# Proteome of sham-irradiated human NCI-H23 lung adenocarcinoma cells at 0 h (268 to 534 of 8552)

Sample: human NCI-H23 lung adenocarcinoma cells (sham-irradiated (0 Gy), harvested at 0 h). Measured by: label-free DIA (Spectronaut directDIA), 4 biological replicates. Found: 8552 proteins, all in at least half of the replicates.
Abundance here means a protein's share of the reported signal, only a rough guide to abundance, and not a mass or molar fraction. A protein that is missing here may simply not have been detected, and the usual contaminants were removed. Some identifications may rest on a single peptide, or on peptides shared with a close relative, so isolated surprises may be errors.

| Gene | Protein name | Abundance (%) |
| --- | --- | --- |
| RAB2A | Ras-related protein Rab-2A | 0.063 |
| PRKCSH | Glucosidase 2 subunit beta | 0.063 |
| HSPB1 | Heat shock protein beta-1 | 0.063 |
| KTN1 | Kinectin | 0.063 |
| RPL18A | Large ribosomal subunit protein eL20 | 0.062 |
| RPS20 | Small ribosomal subunit protein uS10 | 0.062 |
| HMGB1 | High mobility group protein B1 | 0.061 |
| PMPCB | Mitochondrial-processing peptidase subunit beta | 0.061 |
| RUVBL2 | RuvB-like 2 | 0.061 |
| GLUD1 | Glutamate dehydrogenase 1, mitochondrial | 0.06 |
| LMAN2 | Vesicular integral-membrane protein VIP36 | 0.06 |
| PGAM5 | Serine/threonine-protein phosphatase PGAM5, mitochondrial | 0.06 |
| MATR3 | Matrin-3 | 0.06 |
| ATP5F1D | ATP synthase F(1) complex subunit delta, mitochondrial | 0.06 |
| SUMO1 | Small ubiquitin-related modifier 1 | 0.06 |
| TCP1 | T-complex protein 1 subunit alpha | 0.06 |
| TMEM33 | Transmembrane protein 33 | 0.059 |
| H2BC20P/H2BC19P | Putative histone H2B type 2-C | 0.059 |
| SARNP | SAP domain-containing ribonucleoprotein | 0.059 |
| SLC2A3 | Solute carrier family 2, facilitated glucose transporter member 3 | 0.059 |
| SLC3A2 | Amino acid transporter heavy chain SLC3A2 | 0.058 |
| RPL35A | Large ribosomal subunit protein eL33 | 0.058 |
| SEC61A1 | Protein transport protein Sec61 subunit alpha isoform 1 | 0.058 |
| ACO2 | Aconitate hydratase, mitochondrial | 0.058 |
| CFL1 | Cofilin-1 | 0.058 |
| RPL38 | Large ribosomal subunit protein eL38 | 0.057 |
| YBX3 | Y-box-binding protein 3 | 0.057 |
| STT3A | Dolichyl-diphosphooligosaccharide--protein glycosyltransferase subunit STT3A | 0.057 |
| RPL5 | Large ribosomal subunit protein uL18 | 0.057 |
| RUVBL1 | RuvB-like 1 | 0.057 |
| DDX21 | Nucleolar RNA helicase 2 | 0.057 |
| TRMT10C | tRNA methyltransferase 10 homolog C | 0.056 |
| CCT6A | T-complex protein 1 subunit zeta | 0.056 |
| UQCR10 | Cytochrome b-c1 complex subunit 9 | 0.056 |
| CRYZ | Quinone oxidoreductase | 0.056 |
| PDHA1 | Pyruvate dehydrogenase E1 component subunit alpha, somatic form, mitochondrial | 0.056 |
| SEC61B | Protein transport protein Sec61 subunit beta | 0.056 |
| COX6C | Cytochrome c oxidase subunit 6C | 0.056 |
| PRDX5 | Peroxiredoxin-5, mitochondrial | 0.056 |
| KPNB1 | Importin subunit beta-1 | 0.056 |
| RBBP7 | Histone-binding protein RBBP7 | 0.055 |
| MTCH2 | Mitochondrial carrier homolog 2 | 0.055 |
| PARP1 | Poly [ADP-ribose] polymerase 1 | 0.055 |
| PTMS | Parathymosin | 0.055 |
| PRPF19 | Pre-mRNA-processing factor 19 | 0.055 |
| RPN2 | Dolichyl-diphosphooligosaccharide--protein glycosyltransferase subunit 2 | 0.054 |
| RPS6 | Small ribosomal subunit protein eS6 | 0.054 |
| FKBP4 | Peptidyl-prolyl cis-trans isomerase FKBP4 | 0.054 |
| SF3B2 | Splicing factor 3B subunit 2 | 0.054 |
| CCT8 | T-complex protein 1 subunit theta | 0.054 |
| COX6B1 | Cytochrome c oxidase subunit 6B1 | 0.054 |
| UQCRC2 | Cytochrome b-c1 complex subunit 2, mitochondrial | 0.053 |
| RPL15 | Large ribosomal subunit protein eL15 | 0.053 |
| LMAN1 | Protein ERGIC-53 | 0.053 |
| GFM1 | Elongation factor G, mitochondrial | 0.053 |
| VAT1 | Synaptic vesicle membrane protein VAT-1 homolog | 0.053 |
| ECH1 | Delta(3,5)-Delta(2,4)-dienoyl-CoA isomerase, mitochondrial | 0.052 |
| HNRNPDL | Heterogeneous nuclear ribonucleoprotein D-like | 0.052 |
| TARS1 | Threonine--tRNA ligase 1, cytoplasmic | 0.052 |
| ELAVL1 | ELAV-like protein 1 | 0.052 |
| HNRNPA1 | Heterogeneous nuclear ribonucleoprotein A1 | 0.052 |
| OGDH | 2-oxoglutarate dehydrogenase complex component E1 | 0.052 |
| SLC25A13 | Electrogenic aspartate/glutamate antiporter SLC25A13, mitochondrial | 0.052 |
| CAPZB | F-actin-capping protein subunit beta | 0.052 |
| 51 | Pancreatic trypsin inhibitor | 0.052 |
| NOP2 | 28S rRNA (cytosine(4447)-C(5))-methyltransferase | 0.052 |
| UQCRFS1 | Cytochrome b-c1 complex subunit Rieske, mitochondrial | 0.052 |
| FDXR | NADPH:adrenodoxin oxidoreductase, mitochondrial | 0.052 |
| COLGALT1 | Procollagen galactosyltransferase 1 | 0.052 |
| SUMO2 | Small ubiquitin-related modifier 2 | 0.051 |
| ACTA1 | Actin alpha 1, skeletal muscle | 0.051 |
| MOGS | Mannosyl-oligosaccharide glucosidase | 0.051 |
| YRDC | Threonylcarbamoyl-AMP synthase | 0.051 |
| DARS1 | Aspartate--tRNA ligase, cytoplasmic | 0.051 |
| ACOT13 | Acyl-coenzyme A thioesterase 13 | 0.051 |
| PCNA | Proliferating cell nuclear antigen | 0.05 |
| SYNCRIP | Heterogeneous nuclear ribonucleoprotein Q | 0.05 |
| MTHFD2 | Bifunctional methylenetetrahydrofolate dehydrogenase/cyclohydrolase, mitochondrial | 0.05 |
| SEC22B | Vesicle-trafficking protein SEC22b | 0.05 |
| EEF1B2 | Elongation factor 1-beta | 0.05 |
| TAGLN3 | Transgelin-3 | 0.05 |
| RPL36 | Large ribosomal subunit protein eL36 | 0.05 |
| DDX17 | Probable ATP-dependent RNA helicase DDX17 | 0.049 |
| PSMA1 | Proteasome subunit alpha type-1 | 0.049 |
| TUBB1 | Tubulin beta-1 chain | 0.049 |
| TIMM50 | Mitochondrial import inner membrane translocase subunit TIM50 | 0.049 |
| NDUFA9 | NADH dehydrogenase [ubiquinone] 1 alpha subcomplex subunit 9, mitochondrial | 0.049 |
| SNRNP70 | U1 small nuclear ribonucleoprotein 70 kDa | 0.049 |
| ALDH18A1 | Delta-1-pyrroline-5-carboxylate synthase | 0.049 |
| BUB3 | Mitotic checkpoint protein BUB3 | 0.048 |
| UBE2N | Ubiquitin-conjugating enzyme E2 N | 0.048 |
| UQCRH | Cytochrome b-c1 complex subunit 6, mitochondrial | 0.048 |
| FH | Fumarate hydratase, mitochondrial | 0.048 |
| U2AF1 | Splicing factor U2AF 35 kDa subunit | 0.048 |
| ECHS1 | Enoyl-CoA hydratase, mitochondrial | 0.048 |
| ARPC2 | Actin-related protein 2/3 complex subunit 2 | 0.048 |
| ATP5MG | ATP synthase F(0) complex subunit g, mitochondrial | 0.048 |
| NAXE | NAD(P)H-hydrate epimerase | 0.048 |
| TXNDC12 | Thioredoxin domain-containing protein 12 | 0.048 |
| RPS27L | Ribosomal protein eS27-like | 0.048 |
| HNRNPD | Heterogeneous nuclear ribonucleoprotein D0 | 0.047 |
| GNAI3 | Guanine nucleotide-binding protein G(i) subunit alpha-3 | 0.047 |
| MAPRE1 | Microtubule-associated protein RP/EB family member 1 | 0.047 |
| ACTR2 | Actin-related protein 2 | 0.047 |
| ACAT1 | Acetyl-CoA acetyltransferase, mitochondrial | 0.047 |
| SARS1 | Serine--tRNA ligase, cytoplasmic | 0.047 |
| DNAJC8 | DnaJ homolog subfamily C member 8 | 0.047 |
| CDK1 | Cyclin-dependent kinase 1 | 0.046 |
| TIMM44 | Mitochondrial import inner membrane translocase subunit TIM44 | 0.046 |
| ATP1B3 | Sodium/potassium-transporting ATPase subunit beta-3 | 0.046 |
| RPS10 | Small ribosomal subunit protein eS10 | 0.046 |
| GTF2I | General transcription factor II-I | 0.046 |
| ALDH1B1 | Aldehyde dehydrogenase X, mitochondrial | 0.046 |
| UQCRC1 | Cytochrome b-c1 complex subunit 1, mitochondrial | 0.046 |
| SNRPD1 | Small nuclear ribonucleoprotein Sm D1 | 0.046 |
| ACAA2 | 3-ketoacyl-CoA thiolase, mitochondrial | 0.046 |
| MYH1 | Myosin-1 | 0.046 |
| PFDN2 | Prefoldin subunit 2 | 0.046 |
| TAPBP | Tapasin | 0.046 |
| ITGA2 | Integrin alpha-2 | 0.045 |
| LMNB1 | Lamin-B1 | 0.045 |
| ATP5MF-PTCD1 | ATP5MF-PTCD1 readthrough | 0.045 |
| GDI2 | Rab GDP dissociation inhibitor beta | 0.045 |
| FBL | rRNA 2'-O-methyltransferase fibrillarin | 0.045 |
| SRRM2 | Serine/arginine repetitive matrix protein 2 | 0.045 |
| LONP1 | Lon protease homolog, mitochondrial | 0.045 |
| SNRPB/SNRPN | Small nuclear ribonucleoprotein-associated proteins B and B' | 0.045 |
| EIF2S1 | Eukaryotic translation initiation factor 2 subunit 1 | 0.045 |
| MYDGF | Myeloid-derived growth factor | 0.045 |
| ELAC2 | Zinc phosphodiesterase ELAC protein 2 | 0.044 |
| ACADM | Medium-chain specific acyl-CoA dehydrogenase, mitochondrial | 0.044 |
| SNU13 | NHP2-like protein 1 | 0.044 |
| ETF1 | Eukaryotic peptide chain release factor subunit 1 | 0.044 |
| TXNRD1 | Thioredoxin reductase 1, cytoplasmic | 0.044 |
| VDAC3 | Non-selective voltage-gated ion channel VDAC3 | 0.044 |
| CRIP1 | Cysteine-rich protein 1 | 0.044 |
| AFG3L2 | Mitochondrial inner membrane m-AAA protease component AFG3L2 | 0.043 |
| ARPC3 | Actin-related protein 2/3 complex subunit 3 | 0.043 |
| SRSF2 | Serine/arginine-rich splicing factor 2 | 0.043 |
| SNRPA1 | U2 small nuclear ribonucleoprotein A' | 0.043 |
| TAP2 | ABC-type antigen peptide transporter | 0.042 |
| RPS27A | Ubiquitin-ribosomal protein eS31 fusion protein | 0.042 |
| DYNC1H1 | Cytoplasmic dynein 1 heavy chain 1 | 0.042 |
| PMPCA | Mitochondrial-processing peptidase subunit alpha | 0.042 |
| HDAC2 | Histone deacetylase 2 | 0.042 |
| SLC25A24 | Mitochondrial adenyl nucleotide antiporter SLC25A24 | 0.042 |
| MRPS2 | Small ribosomal subunit protein uS2m | 0.042 |
| RPL11 | Large ribosomal subunit protein uL5 | 0.042 |
| HSD17B4 | Peroxisomal multifunctional enzyme type 2 | 0.042 |
| ETFA | Electron transfer flavoprotein subunit alpha, mitochondrial | 0.041 |
| SPTAN1 | Spectrin alpha chain, non-erythrocytic 1 | 0.041 |
| SAMM50 | Sorting and assembly machinery component 50 homolog | 0.041 |
| TARDBP | TAR DNA-binding protein 43 | 0.041 |
| MRPS34 | Small ribosomal subunit protein mS34 | 0.041 |
| APEX1 | DNA repair nuclease/redox regulator APEX1 | 0.041 |
| MDH1 | Malate dehydrogenase, cytoplasmic | 0.041 |
| ALDH3A2 | Aldehyde dehydrogenase family 3 member A2 | 0.041 |
| HNRNPAB | Heterogeneous nuclear ribonucleoprotein A/B | 0.041 |
| EMD | Emerin | 0.041 |
| A0A1W2PNV4 | Actin-related protein 2/3 complex subunit 1A | 0.041 |
| MRPL12 | Large ribosomal subunit protein bL12m | 0.041 |
| DENR | Density-regulated protein | 0.041 |
| STIP1 | Stress-induced-phosphoprotein 1 | 0.041 |
| PABPC4 | Polyadenylate-binding protein 4 | 0.04 |
| TOP1MT | DNA topoisomerase I, mitochondrial | 0.04 |
| API5 | Apoptosis inhibitor 5 | 0.04 |
| HDLBP | High density lipoprotein binding protein | 0.04 |
| CLTA | Clathrin light chain A | 0.04 |
| TAP1 | Antigen peptide transporter 1 | 0.04 |
| RPL21 | Large ribosomal subunit protein eL21 | 0.04 |
| EIF6 | Eukaryotic translation initiation factor 6 | 0.04 |
| MPDU1 | Mannose-P-dolichol utilization defect 1 protein | 0.04 |
| EPHA2 | Ephrin type-A receptor 2 | 0.04 |
| ATP2B1 | Plasma membrane calcium-transporting ATPase 1 | 0.04 |
| ACTR3 | Actin-related protein 3 | 0.04 |
| TTN | Titin | 0.04 |
| AHCY | Adenosylhomocysteinase | 0.039 |
| ACOT1 | Acyl-coenzyme A thioesterase 1 | 0.039 |
| H2AC21 | Histone H2A type 2-B | 0.039 |
| EIF4B | Eukaryotic translation initiation factor 4B | 0.039 |
| PPIF | Peptidyl-prolyl cis-trans isomerase F, mitochondrial | 0.039 |
| EIF4H | Eukaryotic translation initiation factor 4H | 0.039 |
| LAMP1 | Lysosome-associated membrane glycoprotein 1 | 0.039 |
| NASP | Nuclear autoantigenic sperm protein | 0.039 |
| HARS1 | Histidine--tRNA ligase, cytoplasmic | 0.039 |
| TMED10 | Transmembrane emp24 domain-containing protein 10 | 0.039 |
| SLC1A5 | Neutral amino acid transporter B(0) | 0.038 |
| ANP32A | Acidic leucine-rich nuclear phosphoprotein 32 family member A | 0.038 |
| BZW1 | eIF5-mimic protein 2 | 0.038 |
| SEPTIN7 | Septin-7 | 0.038 |
| SRSF1 | Serine/arginine-rich splicing factor 1 | 0.038 |
| PSMB6 | Proteasome subunit beta type-6 | 0.038 |
| LETM1 | Mitochondrial proton/calcium exchanger protein | 0.038 |
| CAND1 | Cullin-associated NEDD8-dissociated protein 1 | 0.038 |
| CPT1A | Carnitine O-palmitoyltransferase 1, liver isoform | 0.038 |
| GARS1 | Glycine--tRNA ligase | 0.038 |
| HADH | Hydroxyacyl-coenzyme A dehydrogenase, mitochondrial | 0.038 |
| TMEM109 | Voltage-gated monoatomic cation channel TMEM109 | 0.038 |
| PTPN1 | Tyrosine-protein phosphatase non-receptor type 1 | 0.038 |
| EDF1 | Endothelial differentiation-related factor 1 | 0.038 |
| CDC42 | Cell division control protein 42 homolog | 0.038 |
| TRIM28 | Transcription intermediary factor 1-beta | 0.037 |
| SFXN1 | Sideroflexin-1 | 0.037 |
| KRT19 | Keratin, type I cytoskeletal 19 | 0.037 |
| GPD2 | Glycerol-3-phosphate dehydrogenase, mitochondrial | 0.037 |
| TMX3 | Protein disulfide-isomerase TMX3 | 0.037 |
| SLC16A3 | Monocarboxylate transporter 4 | 0.037 |
| TMED9 | Transmembrane emp24 domain-containing protein 9 | 0.037 |
| IDH3A | Isocitrate dehydrogenase [NAD] subunit alpha, mitochondrial | 0.037 |
| GLO1 | Lactoylglutathione lyase | 0.037 |
| ALYREF | THO complex subunit 4 | 0.037 |
| DDX1 | ATP-dependent RNA helicase DDX1 | 0.037 |
| APMAP | Adipocyte plasma membrane-associated protein | 0.037 |
| UQCRB | Cytochrome b-c1 complex subunit 7 | 0.037 |
| SF3B3 | Splicing factor 3B subunit 3 | 0.036 |
| ANXA4 | Annexin A4 | 0.036 |
| MCM3 | DNA replication licensing factor MCM3 | 0.036 |
| TOP1 | DNA topoisomerase 1 | 0.036 |
| MT-ATP6 | ATP synthase F(0) complex subunit a | 0.036 |
| SUCLG1 | Succinate--CoA ligase [ADP/GDP-forming] subunit alpha, mitochondrial | 0.036 |
| KARS1 | Lysine--tRNA ligase | 0.036 |
| SNRPD3 | Small nuclear ribonucleoprotein Sm D3 | 0.036 |
| MARS1 | Methionine--tRNA ligase, cytoplasmic | 0.036 |
| LAP3 | Cytosol aminopeptidase | 0.035 |
| RAB6A | Ras-related protein Rab-6A | 0.035 |
| RDH11 | Retinol dehydrogenase 11 | 0.035 |
| CKAP4 | Cytoskeleton-associated protein 4 | 0.035 |
| AK4 | Adenylate kinase 4, mitochondrial | 0.035 |
| ATIC | Bifunctional purine biosynthesis protein ATIC | 0.035 |
| DEK | Protein DEK | 0.035 |
| GLS | Glutaminase kidney isoform, mitochondrial | 0.035 |
| PTCD3 | Small ribosomal subunit protein mS39 | 0.035 |
| RAB13 | Ras-related protein Rab-13 | 0.035 |
| MYOF | Myoferlin | 0.035 |
| IPO5 | Importin-5 | 0.035 |
| STMN1 | Stathmin | 0.035 |
| DDX39A | ATP-dependent RNA helicase DDX39A | 0.035 |
| MRPS16 | Small ribosomal subunit protein bS16m | 0.035 |
| PDLIM5 | PDZ and LIM domain protein 5 | 0.035 |
| HK1 | Hexokinase-1 | 0.035 |
| FAM162A | Protein FAM162A | 0.035 |
| NACA | Nascent polypeptide-associated complex subunit alpha, muscle-specific form | 0.035 |
| SLC7A5 | Large neutral amino acids transporter small subunit 1 | 0.034 |
| EIF3I | Eukaryotic translation initiation factor 3 subunit I | 0.034 |
| SELENBP1 | Methanethiol oxidase | 0.034 |
| UCHL1 | Ubiquitin carboxyl-terminal hydrolase isozyme L1 | 0.034 |
| TECR | Very-long-chain enoyl-CoA reductase | 0.034 |
| RTCB | RNA-splicing ligase RtcB homolog | 0.034 |
| ARPC5 | Actin-related protein 2/3 complex subunit 5 | 0.034 |
| RPL36A | Large ribosomal subunit protein eL42 | 0.034 |
| SLC7A6 | Y+L amino acid transporter 2 | 0.034 |
| VCL | Vinculin | 0.034 |
| ACTR3B | Actin-related protein 3B | 0.033 |
| SPTBN1 | Spectrin beta chain, non-erythrocytic 1 | 0.033 |
| SSR4 | Translocon-associated protein subunit delta | 0.033 |
| ERP44 | Endoplasmic reticulum resident protein 44 | 0.033 |
| PSMB1 | Proteasome subunit beta type-1 | 0.033 |
| SERBP1 | SERPINE1 mRNA-binding protein 1 | 0.033 |
| TIMM9 | Mitochondrial import inner membrane translocase subunit Tim9 | 0.033 |
| PTGES3 | Prostaglandin E synthase 3 | 0.033 |
| PLEC | Plectin | 0.033 |
| TCERG1 | Transcription elongation regulator 1 | 0.033 |
| MLEC | Malectin | 0.033 |
| SNRPA | U1 small nuclear ribonucleoprotein A | 0.033 |
| RANGAP1 | Ran GTPase-activating protein 1 | 0.033 |
| COTL1 | Coactosin-like protein | 0.033 |
| MRPL17 | Large ribosomal subunit protein bL17m | 0.033 |